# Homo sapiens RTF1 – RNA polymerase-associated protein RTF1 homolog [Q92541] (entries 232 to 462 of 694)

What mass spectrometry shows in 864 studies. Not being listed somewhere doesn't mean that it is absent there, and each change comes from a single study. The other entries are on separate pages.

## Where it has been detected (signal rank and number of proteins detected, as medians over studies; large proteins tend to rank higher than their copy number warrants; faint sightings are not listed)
LOUCY cells [no. 1500 of 3600 (1 study)]
HFF-1 cells [no. 2200 of 7200 (2 studies, 1600 to 2700)]
HEK293 cells [no. 2100 of 6600 (39 studies, middle half 1600 to 2600)]
hESC-derived organoids [no. 2200 of 7200 (1 study)]
embryonic stem cells [no. 2200 of 7200 (5 studies, 940 to 2500)]
SW480 cells [no. 2100 of 6900 (7 studies, 1000 to 2800)]
SeAx cells [no. 1500 of 3500 (1 study)]
SD-1 cells [no. 1900 of 5700 (1 study)]
pluripotent stem cells [no. 1900 of 5600 (1 study)]
22Rv1 cells [no. 1900 of 5600 (6 studies, 570 to 2300)]
THP-1 cells (Homo sapiens with Semliki Forest virus) [no. 1800 of 4900 (1 study)]
peripheral blood leukemia cells [no. 1900 of 5600 (3 studies, 1800 to 2000)]
colon organoids [no. 1900 of 5400 (2 studies, 1800 to 2000)]
leukemic stem/progenitor cells [no. 2300 of 7800 (1 study)]
dermal microvascular endothelial cells [no. 2100 of 6700 (2 studies, 1200 to 3000)]
Mono-Mac-6 cells [no. 2000 of 6000 (1 study)]
spleen [no. 1500 of 3200 (1 study)]
KM12C cells [no. 2200 of 6800 (1 study)]
iPS cells [no. 1600 of 3800 (4 studies, 1300 to 2000)]
midbrain organoids [no. 1700 of 4400 (2 studies, 1500 to 1900)]
COR-L24 cells [no. 2400 of 8500 (1 study)]
NCI-H292 cells [no. 2000 of 6000 (1 study)]
NCI-H1568 cells [no. 2200 of 7200 (1 study)]
ABC-1 cells [no. 1500 of 3300 (1 study)]
Huh1 cells [no. 2000 of 5900 (2 studies, 1800 to 2200)]
A549-hACE2 cells (Homo sapiens with Severe acute respiratory syndrome coronavirus 2) [no. 2200 of 6700 (1 study)]
WM239A cells [no. 2200 of 7200 (1 study)]
DAOY cells [no. 2100 of 5900 (2 studies, 1500 to 2600)]
CCRF-CEM cells [no. 1600 of 3600 (1 study)]
hematopoietic stem cells [no. 1600 of 3500 (1 study)]
A549-hACE2 cells [no. 2200 of 6700 (1 study)]
P12-ICHIKAWA cells [no. 1500 of 3300 (1 study)]
naive T cells [no. 2000 of 5400 (1 study)]
KCNR cells [no. 2500 of 8700 (1 study)]
RPMI-8226 cells [no. 2100 of 6200 (2 studies, 1700 to 2600)]
GAMG cells [no. 2300 of 7000 (2 studies, 2100 to 2400)]
SW1463 cells [no. 2500 of 8600 (1 study)]
Huh7 cells (Homo sapiens with Severe acute respiratory syndrome coronavirus 2) [no. 2100 of 5900 (2 studies, 2000 to 2200)]
OCI-AML3 cells [no. 1800 of 4300 (3 studies, 1100 to 2700)]
T47D cells [no. 2000 of 5200 (6 studies, 930 to 2500)]
SW48 cells [no. 1600 of 3400 (1 study)]
THP-1 macrophages [no. 2000 of 5500 (5 studies, 990 to 3800)]
SQ20B cells [no. 1600 of 3200 (1 study)]
urothelial tumoroids [no. 1700 of 3800 (1 study)]
intermediate monocytes [no. 1800 of 4100 (1 study)]
NCI-H1975 cells [no. 2500 of 7900 (1 study)]
low-grade serous ovarian carcinoma cell lines [no. 2000 of 5500 (1 study)]
EGI-1 cells [no. 2100 of 5800 (1 study)]
U-87 MG cells [no. 2400 of 7400 (3 studies, 1600 to 4200)]
colorectal tumor [no. 2500 of 8000 (2 studies, 2400 to 2600)]
iPSC-derived cardioids [no. 1900 of 4600 (1 study)]
SK-N-BE(2) cells (Homo sapiens with Human alphaherpesvirus 3) [no. 2100 of 5600 (1 study)]
coronary artery endothelial cells [no. 1900 of 4700 (3 studies, 840 to 3300)]
MCF-7 cells [no. 2200 of 6400 (20 studies, middle half 1500 to 2500)]
HEK293T cells [no. 2100 of 5600 (38 studies, middle half 1500 to 2600)]
MNT-1 cells [no. 2100 of 5800 (2 studies, 890 to 3400)]
neuroblastoma cells [no. 1700 of 3800 (1 study)]
RD cells [no. 2500 of 7700 (2 studies, 2200 to 2700)]
HPB-ALL cells [no. 1600 of 3200 (1 study)]
SW1990 cells [no. 2400 of 7000 (1 study)]
skin fibroblasts [no. 2100 of 5700 (3 studies, 2000 to 5300)]
A549 cells [no. 2300 of 6700 (22 studies, middle half 2000 to 2800)]
thymus [no. 1600 of 3100 (1 study)]
SW480 and SW620 cells [no. 1700 of 3700 (1 study)]
Ramos cells [no. 2100 of 5500 (4 studies, 800 to 2500)]
prostate cancer organoids [no. 2400 of 7100 (1 study)]
gastric cancer cell lines [no. 2500 of 7500 (1 study)]
KYSE-270 cells [no. 2600 of 8300 (1 study)]
HD-MB03 cells [no. 1900 of 4300 (2 studies, 1800 to 2000)]
activated CD4+ T cells [no. 1700 of 3400 (1 study)]
LUHMES cells [no. 2000 of 4700 (2 studies, 1500 to 2400)]
dermal fibroblasts [no. 2200 of 5800 (6 studies, 2000 to 3600)]
MIA PaCa-2 cells [no. 2300 of 6100 (8 studies, middle half 1300 to 2500)]
EA.hy926 cells [no. 2600 of 7900 (2 studies, 2100 to 3100)]
dentate gyrus [no. 2000 of 4900 (1 study)]
IMR-90 cells [no. 2500 of 7500 (1 study)]
AMO-1 cells [no. 1800 of 3900 (2 studies, 760 to 2900)]
MD55A3 cells [no. 2600 of 7700 (1 study)]
DU145 cells [no. 2300 of 6200 (2 studies, 2200 to 2400)]
iPSC-derived cardiomyocytes [no. 2300 of 6100 (4 studies, 1100 to 3200)]
iPSC-derived neurons [no. 2400 of 6800 (6 studies, 1200 to 3700)]
H441 cells [no. 2600 of 7700 (2 studies, 2300 to 2900)]
MelJuSo cells [no. 2400 of 6700 (1 study)]
induced regulatory T cells [no. 1800 of 3500 (1 study)]
urothelial tumor cells [no. 1800 of 3700 (1 study)]
A549 cells (Homo sapiens with Severe acute respiratory syndrome coronavirus 2) [no. 2000 of 4500 (3 studies, 1600 to 2100)]
trophoblast stem cells [no. 2200 of 5200 (2 studies, 2100 to 2200)]
pericytes (Homo sapiens with Severe acute respiratory syndrome coronavirus 2) [no. 2400 of 6500 (1 study)]
SU.86.86 cells [no. 2700 of 7900 (1 study)]
OVCAR-8 cells [no. 2400 of 6300 (2 studies, 1200 to 3600)]
HPAC cells [no. 2400 of 6100 (1 study)]
BxPC-3 cells [no. 1700 of 3400 (2 studies)]
OMM2.5 cells [no. 1700 of 3400 (1 study)]
DLD-1 cells [no. 1900 of 3800 (9 studies, middle half 1600 to 2200)]
WaGa cells (Homo sapiens with Merkel cell polyomavirus) [no. 1900 of 4000 (1 study)]
H1299 cells [no. 2600 of 7300 (3 studies, 1900 to 4000)]
mesangial cells [no. 2500 of 6800 (1 study)]
intrahepatic cholangiocarcinoma cell lines [no. 1600 of 2700 (1 study)]
HCT-15 cells [no. 2300 of 5900 (2 studies, 1900 to 2800)]
monocytes [no. 1900 of 3900 (1 study)]
MDA-MB-231 cells [no. 2300 of 5700 (22 studies, middle half 1700 to 2400)]
BLM cells [no. 2700 of 7700 (1 study)]
colorectal cancer organoids [no. 2400 of 6300 (2 studies, 770 to 4100)]
iPSC-derived microglia [no. 2500 of 6700 (2 studies, 2200 to 2800)]
Ewing sarcoma cells [no. 2600 of 7300 (1 study)]
LS174T cells [no. 2100 of 4700 (2 studies, 1800 to 2400)]
RPTEC/TERT1 cells [no. 1900 of 4000 (1 study)]
cortical organoids [no. 2100 of 4900 (3 studies, 1500 to 2200)]
granulosa cells [no. 2300 of 5700 (1 study)]
AC16 cells [no. 2500 of 6500 (2 studies, 1800 to 3200)]
prostate cancer cells [no. 2800 of 8400 (2 studies, 2100 to 3500)]
chronic lymphocytic leukemia cells [no. 2000 of 4000 (2 studies, 1900 to 2000)]
H460 cells [no. 2100 of 4800 (2 studies, 2100 to 2200)]
HepG2 cells [no. 2500 of 6700 (17 studies, middle half 2200 to 2700)]
SUP-T1 cells [no. 1700 of 3100 (1 study)]
ES-2 cells [no. 2200 of 4800 (1 study)]
Hs 578T cells [no. 2300 of 5600 (2 studies, 1000 to 3600)]
lung [no. 2700 of 7300 (4 studies, 1800 to 3400)]
brain organoids (Homo sapiens with Oropouche virus) [no. 2300 of 5200 (1 study)]
glioma stem cells [no. 2900 of 8500 (2 studies, 2200 to 3600)]
pancreatic cancer cell lines [no. 1900 of 3500 (1 study)]
peripheral blood leukocytes [no. 2000 of 4100 (1 study)]
143B cells [no. 2100 of 4500 (1 study)]
pericytes (Homo sapiens with Human immunodeficiency virus 1 with Severe acute respiratory syndrome coronavirus 2) [no. 2500 of 6500 (1 study)]
ovarian tumor [no. 2700 of 7300 (3 studies, 2300 to 3800)]
OE33 cells [no. 2100 of 4600 (2 studies, 1200 to 3100)]
stem cell-derived islets [no. 2200 of 4700 (1 study)]
UM-UC-3 cells [no. 2300 of 5200 (1 study)]
QBI-293 cells [no. 2600 of 7000 (1 study)]
NB4 cells [no. 2200 of 4900 (2 studies, 1800 to 2700)]
JSQ-3 cells [no. 1800 of 3300 (1 study)]
IMR-32 cells [no. 1800 of 3200 (1 study)]
A549 cells (Homo sapiens with Influenza A virus) [no. 2700 of 7100 (4 studies, 1700 to 2900)]
HMy2.C1R cells [no. 2800 of 7700 (1 study)]
SK-OV-3 cells [no. 2200 of 4800 (3 studies, 1500 to 2300)]
VL-17A cells [no. 2500 of 6100 (1 study)]
TT cells [no. 2900 of 8100 (1 study)]
EBC-1 cells [no. 2700 of 7100 (1 study)]
Panc 10.05 cells [no. 2400 of 5500 (1 study)]
Panc-1 cells [no. 2600 of 6600 (5 studies, 1500 to 3100)]
AML blasts [no. 2300 of 5000 (1 study)]
AsPC-1 cells [no. 2700 of 6700 (1 study)]
LNCaP cells [no. 2500 of 6100 (6 studies, 1500 to 3200)]
PC-3 and PC-3M cells [no. 1700 of 2600 (1 study)]
umbilical vein endothelial cells [no. 2500 of 5900 (3 studies, 1700 to 3100)]
kidney organoids [no. 1900 of 3500 (1 study)]
kidney tubules [no. 2300 of 5000 (1 study)]
ARPE-19 cells [no. 2700 of 6600 (2 studies, 2100 to 3200)]
SCC61 cells [no. 1900 of 3300 (1 study)]
liver sinusoidal endothelial cells [no. 2700 of 6800 (1 study)]
HCT116 cells [no. 2700 of 6700 (18 studies, middle half 2100 to 3100)]
NCI-H23 cells [no. 2600 of 6100 (2 studies, 1600 to 3600)]
cerebral organoids [no. 2600 of 6100 (7 studies, 1500 to 3100)]
stem cell-derived cardiomyocyte aggregates [no. 2100 of 4000 (1 study)]
retinal pigment epithelium [no. 2800 of 7100 (1 study)]
pericytes [no. 2700 of 6500 (1 study)]
colon cancer cells [no. 2600 of 6100 (1 study)]
BE(2)-C cells [no. 2500 of 5400 (2 studies, 2200 to 2700)]
A375R cells [no. 2500 of 5600 (1 study)]
luminal progenitor cells [no. 2600 of 5800 (1 study)]
diffuse intrinsic pontine glioma cells [no. 1700 of 2600 (1 study)]
Caco-2 cells [no. 2400 of 5200 (5 studies, 1600 to 3000)]
Flp-In 293 cells [no. 3000 of 7700 (1 study)]
CD4+ T cells [no. 3000 of 7700 (2 studies, 2100 to 3900)]
lentoid bodies [no. 3200 of 8700 (1 study)]
iPSC-derived cardiomyocyte differentiation culture [no. 2300 of 4400 (1 study)]
astrocytes [no. 2200 of 4000 (2 studies, 1500 to 2800)]
A431/CCKBR cells [no. 2000 of 3500 (1 study)]
C-28/I2 cells [no. 2100 of 3800 (1 study)]
placenta barrier model [no. 2900 of 7000 (1 study)]
SK-N-SH cells [no. 2000 of 3300 (1 study)]
NCI-H1650 cells [no. 2000 of 3300 (1 study)]
iPSC-derived myoblasts [no. 2600 of 5700 (1 study)]
Calu-3 cells (Homo sapiens with Severe acute respiratory syndrome coronavirus 2) [no. 3000 of 7400 (3 studies, 2400 to 4300)]
A1847 cells [no. 2300 of 4400 (1 study)]
colorectal adenoma [no. 2500 of 5200 (2 studies, 2400 to 2700)]
HUVEC [no. 2800 of 6500 (5 studies, 900 to 4200)]
CD8+ T cell clones [no. 1900 of 2800 (1 study)]
breast [no. 2900 of 6600 (2 studies, 1700 to 4000)]
myotubes [no. 2400 of 4800 (1 study)]
JHOC-5 cells [no. 2900 of 6900 (2 studies, 2800 to 3000)]
trophectoderm stem cells [no. 1900 of 3000 (1 study)]
LN-229 cells [no. 1900 of 2900 (1 study)]
adrenal gland [no. 2900 of 6900 (2 studies, 2100 to 3800)]
astrocytes (Homo sapiens with Human immunodeficiency virus 1 with Severe acute respiratory syndrome coronavirus 2) [no. 2600 of 5600 (1 study)]
NCI-H2030 cells [no. 2700 of 5600 (2 studies, 2200 to 3100)]
SK-N-SH cells (Homo sapiens with Japanese encephalitis virus) [no. 2000 of 3200 (1 study)]
epidermis [no. 1800 of 2600 (1 study)]
HK-2 cells (Homo sapiens with Severe acute respiratory syndrome coronavirus 2) [no. 2300 of 4300 (1 study)]
ECRF24 cells [no. 2000 of 3300 (1 study)]
KURAMOCHI cells [no. 2500 of 5100 (1 study)]
endothelial cells [no. 2300 of 4300 (1 study)]
iPSC-derived podocytes [no. 2100 of 3400 (1 study)]
A549-ACE2 cells [no. 2700 of 5700 (3 studies, 1000 to 3900)]
SK-N-SH cells (Homo sapiens with West Nile virus) [no. 2000 of 3200 (1 study)]
MKL-1 cells (Homo sapiens with Merkel cell polyomavirus) [no. 2300 of 3900 (1 study)]
AGS cells [no. 2600 of 5300 (3 studies, 2500 to 2700)]
OVSAHO cells [no. 2600 of 5000 (1 study)]
astrocytes (Homo sapiens with Severe acute respiratory syndrome coronavirus 2) [no. 2700 of 5600 (1 study)]
T-REx-293 cells [no. 3100 of 7100 (2 studies, 2800 to 3400)]
HMC3 cells [no. 3300 of 8100 (2 studies, 2900 to 3600)]
pluripotent stem cell-derived neurons [no. 2300 of 4100 (1 study)]
A549 cells (Homo sapiens with Influenza B virus) [no. 2700 of 5300 (1 study)]
pancreas [no. 2900 of 6200 (3 studies, 1400 to 3900)]
LM3 cells [no. 2700 of 5300 (1 study)]
HMEC-1 cells [no. 2100 of 3300 (1 study)]
frontal lobe [no. 2000 of 3000 (1 study)]
BT40 cells [no. 2500 of 4600 (1 study)]
lung microvascular endothelial cells [no. 2500 of 4600 (1 study)]
brain microvascular endothelial cells [no. 2600 of 4900 (5 studies, 2100 to 2600)]
Expi293F cells [no. 2100 of 3400 (1 study)]
olfactory neuroepithelial cells [no. 2000 of 2900 (1 study)]
ileum [no. 2200 of 3500 (1 study)]
valve interstitial cells [no. 3200 of 7600 (1 study)]
SNU-387 cells [no. 3000 of 6300 (2 studies, 2800 to 3200)]
endothelial colony forming cells [no. 3400 of 8300 (1 study)]
cancer-associated fibroblasts [no. 3100 of 6700 (2 studies, 2100 to 4100)]
CD34+ bone marrow cells [no. 2400 of 4100 (1 study)]
aortic smooth muscle cells [no. 2700 of 5300 (1 study)]
hepatocytes [no. 2700 of 4800 (2 studies, 2500 to 2900)]
ChiPS4 cells [no. 2400 of 3900 (1 study)]
A549 cells (Homo sapiens with Human adenovirus C serotype 5) [no. 2900 of 5600 (1 study)]
MEG-01 cells [no. 3300 of 7300 (2 studies, 2200 to 4400)]
3D bone model [no. 2300 of 3300 (1 study)]
ACHN cells [no. 2300 of 3400 (1 study)]
ERα-CALUX cells [no. 2700 of 4700 (1 study)]
neuroepithelial stem cells [no. 2200 of 3200 (1 study)]
OMM2.3 cells [no. 2300 of 3300 (1 study)]
OE19 cells [no. 2200 of 3200 (1 study)]
patient-derived tumoroids [no. 3200 of 6600 (1 study)]
A549-ACE2 cells (Homo sapiens with Severe acute respiratory syndrome coronavirus 2) [no. 2800 of 5200 (3 studies, 1100 to 3100)]